AP1M2 – AP-1 complex subunit mu-2, Homo sapiens (entries 1 to 150 of 301)

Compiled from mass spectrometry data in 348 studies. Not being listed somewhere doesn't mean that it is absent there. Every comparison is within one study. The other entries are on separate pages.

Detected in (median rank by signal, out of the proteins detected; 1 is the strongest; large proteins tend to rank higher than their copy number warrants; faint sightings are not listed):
- NCI-H660 cells — #630 of 9500 (1 study)
- KM12L4a cells — #660 of 5600 (1 study)
- urothelial tumoroids — #570 of 3800 (1 study)
- colon goblet cells — #800 of 6800 (1 study)
- KM12SM cells — #820 of 6700 (1 study)
- honeycomb cyst airway — #610 of 3500 (1 study)
- GP2d cells — #860 of 6200 (1 study)
- LNCaP AI cells — #930 of 6700 (1 study)
- KM12C cells — #960 of 6800 (1 study)
- BT-474 cells — #890 of 5800 (4 studies, 300 to 1600)
- H441 cells — #1000 of 7600 (3 studies, 900 to 1100)
- organotypic epidermis — #1000 of 6700 (1 study)
- Calu-3 cells (Homo sapiens with Severe acute respiratory syndrome coronavirus 2) — #1100 of 7400 (4 studies, 460 to 1500)
- pancreatic islets — #860 of 4700 (3 studies, 550 to 1600)
- patient-derived tumoroids — #1000 of 6600 (1 study)
- intestine — #660 of 2600 (1 study)
- OE19 cells — #750 of 3200 (1 study)
- LS180 cells — #1500 of 11000 (1 study)
- LNCaP cells — #1100 of 6000 (7 studies, 95 to 1800)
- urothelial tumor cells — #860 of 3700 (1 study)
- MCF7-TR cells — #790 of 3100 (1 study)
- SK-BR-3 cells — #1100 of 5600 (3 studies, 690 to 3900)
- skin — #980 of 4300 (4 studies, 680 to 2300)
- skin organoid epidermis — #1300 of 7100 (1 study)
- low-grade serous ovarian cancer cells — #880 of 3400 (1 study)
- T47D cells — #990 of 4300 (8 studies, middle half 780 to 1500)
- luminal progenitor cells — #1200 of 5800 (1 study)
- KM12 cells — #1100 of 5500 (2 studies, 710 to 1600)
- transplanted colon organoids — #1100 of 4700 (1 study)
- NUGC-4 cells — #750 of 2300 (1 study)
- cortical plate — #800 of 2600 (1 study)
- BT-20 cells — #1200 of 6000 (2 studies, 940 to 1500)
- SNU-C5 cells (Homo sapiens with Escherichia coli) — #1500 of 9100 (1 study)
- MDA-MB-415 cells — #1000 of 4000 (1 study)
- prostate cancer organoids — #1300 of 7100 (1 study)
- NCI-H1568 cells — #1400 of 7200 (1 study)
- urothelial cells (Homo sapiens with BK polyomavirus) — #1400 of 7500 (1 study)
- SNU-C5 cells — #1500 of 8000 (1 study)
- urothelial cells — #1500 of 7500 (1 study)
- MCF-7 cells — #1100 of 4600 (31 studies, middle half 940 to 1500)
- NCI-H292 cells — #770 of 2000 (1 study)
- SW1463 cells — #1600 of 8600 (1 study)
- HaCaT cells — #1600 of 8400 (3 studies, 1400 to 1600)
- 22Rv1 cells — #1200 of 5100 (6 studies, 880 to 3000)
- Calu-3 cells — #1500 of 7400 (2 studies, 1300 to 1700)
- pancreatic stroma — #1300 of 5300 (1 study)
- trophectoderm-like cells — #1600 of 8600 (1 study)
- HCC1937 cells — #1100 of 4100 (1 study)
- N/TERT-1 keratinocytes — #1500 of 6900 (1 study)
- HPAC cells — #1400 of 6100 (1 study)
- esophagus — #1100 of 4000 (4 studies, 1000 to 1300)
- colon organoids — #1100 of 3300 (3 studies, 960 to 1400)
- NIH:OVCAR-3 cells — #1300 of 4900 (1 study)
- MDA-MB-468 cells — #1400 of 5600 (5 studies, 890 to 1500)
- pancreas — #1400 of 5400 (4 studies, 1300 to 1500)
- OECM-1 cells — #1500 of 6700 (1 study)
- LS174T cells — #1300 of 4700 (2 studies, 1200 to 1400)
- jejunal enteroids — #1500 of 6700 (1 study)
- EGI-1 cells — #1400 of 5800 (1 study)
- small airway — #980 of 2600 (1 study)
- pancreatic tumor epithelium — #1100 of 3200 (1 study)
- pancreatic β-like cell spheroids — #940 of 2400 (1 study)
- HCT-15 cells — #1400 of 5400 (1 study)
- exocrine pancreas — #1500 of 5800 (2 studies, 930 to 2100)
- stratum corneum — #1200 of 3500 (1 study)
- MCF7 and T47D cells — #1700 of 7400 (1 study)
- enteroids — #1600 of 6300 (1 study)
- HT-29 cells — #1700 of 7100 (6 studies, 1100 to 2000)
- jejunal enterocytes — #1600 of 6200 (1 study)
- induced pluripotent stem cells — #1800 of 7300 (17 studies, middle half 1600 to 2500)
- parietal cortex — #1200 of 3700 (1 study)
- prostate cancer cells — #1900 of 8400 (2 studies, 1400 to 2400)
- hESC-derived organoids — #1800 of 7200 (1 study)
- MCF10A cells — #1700 of 6800 (6 studies, 720 to 2700)
- Caco-2 cells (Homo sapiens with Severe acute respiratory syndrome coronavirus 2) — #1700 of 6300 (2 studies)
- AGS cells — #1500 of 5300 (3 studies, 1300 to 1800)
- breast tumor — #1400 of 4100 (7 studies, 1200 to 2100)
- gastric cancer cell lines — #1900 of 7500 (1 study)
- colorectal adenoma — #1600 of 5200 (2 studies, 1300 to 1800)
- tear fluid — #1100 of 2700 (6 studies, 820 to 1700)
- neuroepithelial stem cells — #1200 of 3200 (1 study)
- SCaBER cells — #1600 of 5400 (1 study)
- temporal lobe — #1400 of 3800 (1 study)
- jejunal mucosa — #1800 of 6400 (1 study)
- TT cells — #2000 of 8100 (1 study)
- NUGC cells — #1100 of 2200 (1 study)
- RT-112 cells — #1100 of 2600 (2 studies, 630 to 1700)
- gastric tumor tissue — #870 of 1500 (1 study)
- HaCaT cells (Homo sapiens with Human alphaherpesvirus 1) — #1700 of 5800 (1 study)
- colon — #1500 of 4400 (5 studies, 1200 to 2500)
- NCI-H1975 cells — #1300 of 3000 (1 study)
- LS1034 cells — #2000 of 7900 (1 study)
- SU.86.86 cells — #2000 of 7900 (1 study)
- ventricular zone — #1200 of 2600 (1 study)
- Ishikawa cells — #1700 of 5400 (2 studies, 1600 to 1800)
- ovarian carcinoma — #1500 of 4400 (1 study)
- PC-3 cells — #1500 of 3900 (3 studies, 1300 to 2100)
- BE(2)-C cells — #2000 of 7400 (1 study)
- bronchial epithelial cells — #1600 of 4600 (2 studies, 960 to 2200)
- gastric tumor tissue immune cells — #960 of 1600 (1 study)
- epidermis — #1100 of 2100 (2 studies, 1000 to 1200)
- pancreatic duct-like organoids — #1700 of 5200 (2 studies, 1500 to 1900)
- OE33 cells — #1600 of 4600 (2 studies, 1100 to 2100)
- intestinal organoid monolayers (Homo sapiens with microbial community) — #1900 of 6300 (1 study)
- epithelium overlying fibroblastic foci — #1200 of 2500 (1 study)
- SW48 cells — #1400 of 3400 (1 study)
- 2-cell embryo — #1900 of 6100 (1 study)
- stem cell-derived cerebral organoids — #1800 of 5600 (1 study)
- A431 cells — #1900 of 6200 (4 studies, 1300 to 3300)
- embryonic stem cells — #2100 of 7100 (6 studies, 1200 to 3900)
- semen — #1100 of 1800 (1 study)
- stem cell-derived islets — #1700 of 4700 (1 study)
- placenta barrier model — #2100 of 7000 (1 study)
- SCC61 cells — #1500 of 3300 (1 study)
- MKN cells — #1200 of 2200 (1 study)
- HCT116 cells — #2000 of 5700 (29 studies, middle half 1600 to 2500)
- MKN45 cells — #1300 of 2400 (1 study)
- colon cancer cells — #2000 of 6100 (1 study)
- H9 embryonic stem cells — #1800 of 4600 (1 study)
- JSQ-3 cells — #1500 of 3300 (1 study)
- VCaP cells — #2100 of 6300 (2 studies, 1900 to 2400)
- mammary epithelial and breast cancer cell lines — #1700 of 4300 (1 study)
- A431/CCKBR cells — #1600 of 3500 (1 study)
- iPS cells — #1700 of 3800 (4 studies, 1500 to 2500)
- OVCAR-3 cells — #2500 of 8700 (2 studies, 2400 to 2600)
- trophoblast stem cells — #2000 of 5200 (2 studies, 1800 to 2100)
- bile duct — #1900 of 4600 (1 study)
- SQ20B cells — #1600 of 3200 (1 study)
- HBEC3-KT cells — #1900 of 4600 (1 study)
- colorectal cancer organoids — #2200 of 6300 (2 studies, 2000 to 2400)
- germinal vesicle oocytes — #2200 of 6000 (1 study)
- kidney — #2200 of 6400 (1 study)
- HPAF-II cells — #1700 of 3800 (2 studies, 1700 to 1800)
- sperm — #1900 of 4500 (6 studies, 790 to 3000)
- mammary xenograft tumor (Homo sapiens with Mus musculus) — #2600 of 8100 (1 study)
- RERF-LC-KJ cells — #1600 of 3300 (1 study)
- colon mucosa — #1700 of 3700 (4 studies, 1100 to 1800)
- limbal epithelial stem cells — #1800 of 4100 (1 study)
- iPSC-derived cardiomyocyte differentiation culture — #1900 of 4400 (1 study)
- Panc 10.05 cells — #2100 of 5500 (1 study)
- rectal cancer — #1800 of 4000 (1 study)
- intestinal epithelial cell monolayers — #2200 of 5500 (1 study)
- head and neck squamous cell carcinoma tumor — #2800 of 9200 (1 study)
- keratinocytes — #1900 of 4100 (4 studies, 1500 to 2300)
- bronchial epithelial cells (Homo sapiens with Severe acute respiratory syndrome-related coronavirus) — #2200 of 5400 (1 study)
- Caco-2 cells — #2300 of 6000 (4 studies, 1200 to 3200)
- ChiPS4 cells — #1800 of 3900 (1 study)
- colorectal tumor — #1900 of 4000 (5 studies, 1400 to 2200)
- DLD-1 cells — #1800 of 3800 (7 studies, 1400 to 2200)
- cultured breast cell line — #2500 of 6900 (1 study)